DPP6 N-terminal domain-like protein (LOC103625729), Zea mays

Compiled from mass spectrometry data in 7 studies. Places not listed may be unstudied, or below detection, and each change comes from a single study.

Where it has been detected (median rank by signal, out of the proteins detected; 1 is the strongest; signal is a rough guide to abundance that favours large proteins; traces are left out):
- leaf (Zea mays with Bipolaris maydis) [#160 of 680 (1 study)]
- leaf [#480 of 1500 (3 studies, 100 to 790)]
- root [#670 of 1600 (2 studies, 610 to 740)]

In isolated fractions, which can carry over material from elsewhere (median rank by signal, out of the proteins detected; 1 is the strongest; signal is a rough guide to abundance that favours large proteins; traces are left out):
- root, soluble fraction [#140 of 1100 (1 study)]
- leaf, depleted of abundant proteins [#470 of 2100 (1 study)]

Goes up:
- drought (10 days) vs well-watered, in inbred B73 [RuBisCO-depleted leaf extracts of maize inbred B73]: 1.7-fold (n=3)

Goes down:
- low nitrogen (10% N) vs high nitrogen (100% N) [leaves of popcorn inbred line P2 (high nitrogen use efficiency) at V6 stage]: 5-fold (n=3)
- low nitrogen (10% N) vs high nitrogen (100% N) [leaves of popcorn inbred line L80 (low nitrogen use efficiency) at V6 stage]: 2.6-fold (n=3)
- PEG osmotic stress vs control in sensitive line [leaves of popcorn maize seedlings of the osmotic-sensitive inbred line 1877-3]: 2-fold (n=3)